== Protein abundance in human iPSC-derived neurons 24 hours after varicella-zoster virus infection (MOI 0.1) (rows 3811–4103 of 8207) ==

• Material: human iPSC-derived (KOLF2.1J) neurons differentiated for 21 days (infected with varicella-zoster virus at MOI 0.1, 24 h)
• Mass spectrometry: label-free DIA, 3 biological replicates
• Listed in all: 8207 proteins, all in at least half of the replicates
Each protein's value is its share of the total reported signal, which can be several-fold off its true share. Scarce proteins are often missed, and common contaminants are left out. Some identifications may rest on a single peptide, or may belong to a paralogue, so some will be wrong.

rank	symbol	name	amount (ppm)
3811	TMTC3	Protein O-mannosyl-transferase TMTC3	17
3812	NAPRT	Nicotinate phosphoribosyltransferase	17
3813	RETSAT	All-trans-retinol 13,14-reductase	17
3814	ABHD17B	Alpha/beta hydrolase domain-containing protein 17B	17
3815	TBL2	Transducin beta-like protein 2	17
3816	MTR	Methionine synthase	17
3817	DLG5	Disks large homolog 5	17
3818	ENY2	Transcription and mRNA export factor ENY2	17
3819	HECW2	E3 ubiquitin-protein ligase HECW2	17
3820	GRIA4	Glutamate receptor 4	17
3821	KIRREL3	Kin of IRRE-like protein 3	17
3822	COA3	Cytochrome c oxidase assembly factor 3 homolog, mitochondrial	17
3823	ZDHHC17	Palmitoyltransferase ZDHHC17	17
3824	PSMG2	Proteasome assembly chaperone 2	17
3825	SMG9	Nonsense-mediated mRNA decay factor SMG9	17
3826	RBM15	RNA-binding protein 15	17
3827	IRF2BPL	Probable E3 ubiquitin-protein ligase IRF2BPL	17
3828	NELFB	Negative elongation factor B	17
3829	RCHY1	RING finger and CHY zinc finger domain-containing protein 1	17
3830	XAB2	Pre-mRNA-splicing factor SYF1	17
3831	PUM3	Pumilio homolog 3	17
3832	CNOT10	CCR4-NOT transcription complex subunit 10	17
3833	STMN4	Stathmin-4	17
3834	CPSF4	Cleavage and polyadenylation specificity factor subunit 4	17
3835	ADCY8	Adenylate cyclase type 8	17
3836	LIMS1	LIM and senescent cell antigen-like-containing domain protein 1	17
3837	FER/FES	Tyrosine-protein kinase Fer	17
3838	PMM1	Phosphomannomutase 1	17
3839	LY6H	Lymphocyte antigen 6H	17
3840	MRS2	Magnesium transporter MRS2 homolog, mitochondrial	17
3841	GLCCI1	Glucocorticoid-induced transcript 1 protein	17
3842	MT-ND3	NADH-ubiquinone oxidoreductase chain 3	17
3843	ZMYM3	Zinc finger MYM-type protein 3	17
3844	TBC1D10A	TBC1 domain family member 10A	17
3845	DPF3	Zinc finger protein DPF3	17
3846	GRID1	Glutamate receptor ionotropic, delta-1	17
3847	CNOT7	CCR4-NOT transcription complex subunit 7	17
3848	MAPK9	Mitogen-activated protein kinase 9	17
3849	TMEM41B	Transmembrane protein 41B	17
3850	FBXO30	F-box only protein 30	17
3851	AS3MT	Arsenite methyltransferase	17
3852	FAT3	Protocadherin Fat 3	17
3853	ALKBH5	RNA demethylase ALKBH5	16
3854	HOOK3	Protein Hook homolog 3	16
3855	ARFIP2	Arfaptin-2	16
3856	PTN	Pleiotrophin	16
3857	TRIM67/TRIM9	Tripartite motif-containing protein 67	16
3858	ATXN2	Ataxin-2	16
3859	GTF2B	Transcription initiation factor IIB	16
3860	LRRC20	Leucine-rich repeat-containing protein 20	16
3861	CCNYL1	Cyclin-Y-like protein 1	16
3862	STXBP5	Syntaxin-binding protein 5	16
3863	SCFD2	Sec1 family domain-containing protein 2	16
3864	GPR107	Protein GPR107	16
3865	SEH1L	Nucleoporin SEH1	16
3866	KLHL22	Kelch-like protein 22	16
3867	PRKD3/PRKD2	Serine/threonine-protein kinase D3	16
3868	BRK1	Protein BRICK1	16
3869	MOCS3	Adenylyltransferase and sulfurtransferase MOCS3	16
3870	PMEL	Melanocyte protein PMEL	16
3871	AAAS	Aladin	16
3872	PBRM1	Protein polybromo-1	16
3873	PPP1R2	Protein phosphatase inhibitor 2	16
3874	MRPL27	Large ribosomal subunit protein bL27m	16
3875	SPTLC2	Serine palmitoyltransferase 2	16
3876	BRINP3	BMP/retinoic acid-inducible neural-specific protein 3	16
3877	TATDN1	Deoxyribonuclease TATDN1	16
3878	BROX	BRO1 domain-containing protein BROX	16
3879	TRIP12	E3 ubiquitin-protein ligase TRIP12	16
3880	XKR4	XK-related protein 4	16
3881	SYNJ2BP	Synaptojanin-2-binding protein	16
3882	NAGLU	Alpha-N-acetylglucosaminidase	16
3883	ECSIT	Evolutionarily conserved signaling intermediate in Toll pathway, mitochondrial	16
3884	LRFN1	Leucine-rich repeat and fibronectin type III domain-containing protein 1	16
3885	DNAJB2	DnaJ homolog subfamily B member 2	16
3886	SEMA4B	Semaphorin-4B	16
3887	TTC19	Tetratricopeptide repeat protein 19, mitochondrial	16
3888	CAPN7	Calpain-7	16
3889	MMP15	Matrix metalloproteinase-15	16
3890	PPP4R3A	Serine/threonine-protein phosphatase 4 regulatory subunit 3A	16
3891	RGS3	Regulator of G-protein signaling 3	16
3892	GPAT4	Glycerol-3-phosphate acyltransferase 4	16
3893	ZFAND1	AN1-type zinc finger protein 1	16
3894	BCAS3	BCAS3 microtubule associated cell migration factor	16
3895	APBA2	Amyloid-beta A4 precursor protein-binding family A member 2	16
3896	ACAP3	Arf-GAP with coiled-coil, ANK repeat and PH domain-containing protein 3	16
3897	CDK12	Cyclin-dependent kinase 12	16
3898	RTN4RL2	Reticulon-4 receptor-like 2	16
3899	HOMER3	Homer protein homolog 3	16
3900	RNF170	E3 ubiquitin-protein ligase RNF170	16
3901	ADAM23	Disintegrin and metalloproteinase domain-containing protein 23	16
3902	SETMAR	Histone-lysine N-methyltransferase SETMAR	16
3903	SCOC	Short coiled-coil protein	16
3904	PNPLA4	Patatin-like phospholipase domain-containing protein 4	16
3905	OVCA2	Esterase OVCA2	16
3906	RBM42	RNA-binding protein 42	16
3907	PPP1R10	Serine/threonine-protein phosphatase 1 regulatory subunit 10	16
3908	EPB41L2	Band 4.1-like protein 2	16
3909	CCDC127	Coiled-coil domain-containing protein 127	16
3910	SNX11	Sorting nexin-11	16
3911	NMD3	60S ribosomal export protein NMD3	16
3912	ARHGAP23	Rho GTPase-activating protein 23	16
3913	RAB15	Ras-related protein Rab-15	16
3914	NOP2	28S rRNA (cytosine(4447)-C(5))-methyltransferase	16
3915	SNPH	Syntaphilin	16
3916	ABL1/ABL2	Tyrosine-protein kinase ABL1	16
3917	METTL5	rRNA N(6)-adenosine-methyltransferase METTL5	16
3918	CPNE7	Copine-7	16
3919	THOC1	THO complex subunit 1	16
3920	RBM15B	Putative RNA-binding protein 15B	16
3921	MAT1A	S-adenosylmethionine synthase isoform type-1	16
3922	CEP170B	Centrosomal protein of 170 kDa protein B	16
3923	GEMIN4	Gem-associated protein 4	16
3924	RSBN1	Lysine-specific demethylase 9	16
3925	DENND10/DENND10P1	DENN domain-containing protein 10	16
3926	ALKBH4	Alpha-ketoglutarate-dependent dioxygenase alkB homolog 4	16
3927	FKBP5	Peptidyl-prolyl cis-trans isomerase FKBP5	16
3928	NKIRAS1	NF-kappa-B inhibitor-interacting Ras-like protein 1	16
3929	SARDH	Sarcosine dehydrogenase, mitochondrial	16
3930	SMG1	Serine/threonine-protein kinase SMG1	16
3931	PHAF1	Phagosome assembly factor 1	16
3932	MPP1	55 kDa erythrocyte membrane protein	16
3933	CCDC93	Coiled-coil domain-containing protein 93	16
3934	MCF2L	Guanine nucleotide exchange factor DBS	16
3935	WDR33	pre-mRNA 3' end processing protein WDR33	16
3936	ZNF598	E3 ubiquitin-protein ligase ZNF598	16
3937	MT-CO3	Cytochrome c oxidase subunit 3	16
3938	SLC9A7	Sodium/hydrogen exchanger 7	16
3939	RAD21	Double-strand-break repair protein rad21 homolog	16
3940	SMNDC1	Survival of motor neuron-related-splicing factor 30	16
3941	FNDC3A	Fibronectin type-III domain-containing protein 3A	16
3942	POLR2G	DNA-directed RNA polymerase II subunit RPB7	16
3943	PDZRN3	E3 ubiquitin-protein ligase PDZRN3	16
3944	SEPTIN4	Septin-4	16
3945	PEF1	Peflin	16
3946	BRAP	BRCA1-associated protein	16
3947	SF3B4	Splicing factor 3B subunit 4	16
3948	PGS1	CDP-diacylglycerol--glycerol-3-phosphate 3-phosphatidyltransferase, mitochondrial	16
3949	RANBP9	Ran-binding protein 9	16
3950	SEZ6L	Seizure 6-like protein	16
3951	TST	Thiosulfate sulfurtransferase	16
3952	NOC3L	Nucleolar complex protein 3 homolog	16
3953	SPOCK1	Testican-1	16
3954	RTF1	RNA polymerase-associated protein RTF1 homolog	16
3955	TPRKB	EKC/KEOPS complex subunit TPRKB	16
3956	RNF123	E3 ubiquitin-protein ligase RNF123	16
3957	RRP1B	Ribosomal RNA processing protein 1 homolog B	16
3958	PLXNB2	Plexin-B2	16
3959	MRPL12	Large ribosomal subunit protein bL12m	16
3960	DDX20	Probable ATP-dependent RNA helicase DDX20	16
3961	ARHGEF10L	Rho guanine nucleotide exchange factor 10-like protein	16
3962	ICA1/ICA1L	Islet cell autoantigen 1	16
3963	VTI1B	Vesicle transport through interaction with t-SNAREs homolog 1B	16
3964	KDM4B	Lysine-specific demethylase 4B	16
3965	NIFK	MKI67 FHA domain-interacting nucleolar phosphoprotein	16
3966	RPP40	Ribonuclease P protein subunit p40	16
3967	IPO8	Importin-8	16
3968	FTH1	Ferritin heavy chain	16
3969	NCOA7	Nuclear receptor coactivator 7	16
3970	SV2C	Synaptic vesicle glycoprotein 2C	16
3971	NAA40	N-alpha-acetyltransferase 40	16
3972	SIRT5	NAD-dependent protein deacylase sirtuin-5, mitochondrial	16
3973	RAD50	DNA repair protein RAD50	16
3974	SYNM	Synemin	16
3975	PRR3	Proline-rich protein 3	16
3976	TRRAP	Transformation/transcription domain-associated protein	16
3977	CACNA1B	Voltage-dependent N-type calcium channel subunit alpha-1B	16
3978	MAP7D2	MAP7 domain-containing protein 2	16
3979	TPBGL	Trophoblast glycoprotein-like	16
3980	DNMT1	DNA (cytosine-5)-methyltransferase 1	16
3981	FBXO42	F-box only protein 42	16
3982	PRORP	Mitochondrial ribonuclease P catalytic subunit	16
3983	MT-ND6	NADH-ubiquinone oxidoreductase chain 6	16
3984	SLC16A1	Monocarboxylate transporter 1	16
3985	ZNF768	Zinc finger protein 768	16
3986	LRCH1	Leucine-rich repeat and calponin homology domain-containing protein 1	16
3987	RIOK3	Serine/threonine-protein kinase RIO3	15
3988	BCL2L1	Bcl-2-like protein 1	15
3989	CDK9	Cyclin-dependent kinase 9	15
3990	TSPAN14	Tetraspanin-14	15
3991	POU3F2	POU domain, class 3, transcription factor 2	15
3992	SEC61G	Protein transport protein Sec61 subunit gamma	15
3993	GPRASP2	G-protein coupled receptor-associated sorting protein 2	15
3994	PRKAB2/PRKAB1	5'-AMP-activated protein kinase subunit beta-2	15
3995	MCAT	Malonyl-CoA-acyl carrier protein transacylase, mitochondrial	15
3996	IGF1R	Insulin-like growth factor 1 receptor	15
3997	RTN4IP1	NAD(P)H oxidoreductase RTN4IP1, mitochondrial	15
3998	GNPAT	Dihydroxyacetone phosphate acyltransferase	15
3999	WDSUB1	WD repeat, SAM and U-box domain-containing protein 1	15
4000	BCAP29	B-cell receptor-associated protein 29	15
4001	NUMB	Protein numb homolog	15
4002	PWP2	Periodic tryptophan protein 2 homolog	15
4003	SH3KBP1	SH3 domain-containing kinase-binding protein 1	15
4004	MICOS10	MICOS complex subunit MIC10	15
4005	OSGEPL1	tRNA N6-adenosine threonylcarbamoyltransferase, mitochondrial	15
4006	MRTFA	Myocardin-related transcription factor A	15
4007	SLC38A2	Sodium-coupled neutral amino acid symporter 2	15
4008	HPCAL4	Hippocalcin-like protein 4	15
4009	DCUN1D5	DCN1-like protein 5	15
4010	SPHK2	Sphingosine kinase 2	15
4011	RNF114	E3 ubiquitin-protein ligase RNF114	15
4012	SLC25A17	Peroxisomal membrane protein PMP34	15
4013	RCOR2	REST corepressor 2	15
4014	GNA14	Guanine nucleotide-binding protein subunit alpha-14	15
4015	CRADD	Death domain-containing protein CRADD	15
4016	AGAP2	Arf-GAP with GTPase, ANK repeat and PH domain-containing protein 2	15
4017	MRAS	Ras-related protein M-Ras	15
4018	POLG	DNA polymerase subunit gamma-1	15
4019	KIAA1549	UPF0606 protein KIAA1549	15
4020	FKBP10	Peptidyl-prolyl cis-trans isomerase FKBP10	15
4021	MCM5	DNA replication licensing factor MCM5	15
4022	STARD10	START domain-containing protein 10	15
4023	WDR54	WD repeat-containing protein 54	15
4024	ACSF3	Malonate--CoA ligase ACSF3, mitochondrial	15
4025	AIG1	Androgen-induced gene 1 protein	15
4026	PDZD8	PDZ domain-containing protein 8	15
4027	PDE4D	3',5'-cyclic-AMP phosphodiesterase 4D	15
4028	MRPS26	Small ribosomal subunit protein mS26	15
4029	SEMA3C	Semaphorin-3C	15
4030	TRIR	Telomerase RNA component interacting RNase	15
4031	SLC1A1	Excitatory amino acid transporter 3	15
4032	TP53RK	EKC/KEOPS complex subunit TP53RK	15
4033	BNIP1	Vesicle transport protein SEC20	15
4034	SCAP	Sterol regulatory element-binding protein cleavage-activating protein	15
4035	TOR2A	Prosalusin	15
4036	POLR2I	DNA-directed RNA polymerase II subunit RPB9	15
4037	NDUFB8	NADH dehydrogenase [ubiquinone] 1 beta subcomplex subunit 8, mitochondrial	15
4038	THBS1	Thrombospondin-1	15
4039	AAMP	Angio-associated migratory cell protein	15
4040	COCH	Cochlin	15
4041	KCNA3/KCNA5/KCNA2/…	Potassium voltage-gated channel subfamily A member 3	15
4042	PAM16	Mitochondrial import inner membrane translocase subunit TIM16	15
4043	HS6ST1/HS6ST3	Heparan-sulfate 6-O-sulfotransferase 1	15
4044	LHPP	Phospholysine phosphohistidine inorganic pyrophosphate phosphatase	15
4045	STX18	Syntaxin-18	15
4046	TSPAN7	Tetraspanin-7	15
4047	EIF4ENIF1	Eukaryotic translation initiation factor 4E transporter	15
4048	SMARCA1	SWI/SNF-related matrix-associated actin-dependent regulator of chromatin subfamily A member 1	15
4049	FAM114A2	Protein FAM114A2	15
4050	SLC25A15	Mitochondrial ornithine transporter 1	15
4051	RGL2	Ral guanine nucleotide dissociation stimulator-like 2	15
4052	DDHD1	Phospholipase DDHD1	15
4053	TMEM169	Transmembrane protein 169	15
4054	COX17	Cytochrome c oxidase copper chaperone	15
4055	FTSJ3	pre-rRNA 2'-O-ribose RNA methyltransferase FTSJ3	15
4056	TAX1BP3	Tax1-binding protein 3	15
4057	POLR2L	DNA-directed RNA polymerases I, II, and III subunit RPABC5	15
4058	NOP9	Nucleolar protein 9	15
4059	DESI1	Desumoylating isopeptidase 1	15
4060	EXOSC2	Exosome complex component RRP4	15
4061	CPNE4	Copine-4	15
4062	EPHA5/EPHB4/EPHA8	Ephrin type-A receptor 5	15
4063	CYP4X1	Cytochrome P450 4X1	15
4064	CMTR1	Cap-specific mRNA (nucleoside-2'-O-)-methyltransferase 1	15
4065	RCC1L	RCC1-like G exchanging factor-like protein	15
4066	YBEY	Endoribonuclease YbeY	15
4067	TMEM94	Transmembrane protein 94	15
4068	DLG1	Disks large homolog 1	15
4069	LYPLAL1	Lysophospholipase-like protein 1	15
4070	UQCC2	Ubiquinol-cytochrome c reductase complex assembly factor 2	15
4071	MAP3K7	Mitogen-activated protein kinase kinase kinase 7	15
4072	ANKIB1	Ankyrin repeat and IBR domain-containing protein 1	15
4073	LSG1	Large subunit GTPase 1 homolog	15
4074	TBC1D4	TBC1 domain family member 4	15
4075	ABHD17C	Alpha/beta hydrolase domain-containing protein 17C	15
4076	APC2	Adenomatous polyposis coli protein 2	15
4077	ARHGAP5	Rho GTPase-activating protein 5	15
4078	RPAP1	RNA polymerase II-associated protein 1	15
4079	PLOD1	Procollagen-lysine,2-oxoglutarate 5-dioxygenase 1	15
4080	WRNIP1	ATPase WRNIP1	15
4081	ATRN	Attractin	15
4082	ARHGAP33	Rho GTPase-activating protein 33	15
4083	SSH2	Protein phosphatase Slingshot homolog 2	15
4084	UCKL1	Uridine-cytidine kinase-like 1	15
4085	ACVR1B	Activin receptor type-1B	15
4086	FBXW9	F-box/WD repeat-containing protein 9	15
4087	CDKAL1	Threonylcarbamoyladenosine tRNA methylthiotransferase	15
4088	CREB1/ATF1	Cyclic AMP-responsive element-binding protein 1	15
4089	MACO1	Macoilin	15
4090	HSD17B8	(3R)-3-hydroxyacyl-CoA dehydrogenase	15
4091	ATP13A2	Polyamine-transporting ATPase 13A2	15
4092	RALGPS2	Ras-specific guanine nucleotide-releasing factor RalGPS2	15
4093	NOP10	H/ACA ribonucleoprotein complex subunit 3	15
4094	ZNF532	Zinc finger protein 532	15
4095	NAA20	N-alpha-acetyltransferase 20	15
4096	PIK3CD	Phosphatidylinositol 4,5-bisphosphate 3-kinase catalytic subunit delta isoform	15
4097	MRPL57	Large ribosomal subunit protein mL63	15
4098	XRN1	5'-3' exoribonuclease 1	15
4099	RGS7	Regulator of G-protein signaling 7	15
4100	UBR3	E3 ubiquitin-protein ligase UBR3	15
4101	DDX47	Probable ATP-dependent RNA helicase DDX47	15
4102	C1orf198	Uncharacterized protein C1orf198	15
4103	LTN1	E3 ubiquitin-protein ligase listerin	15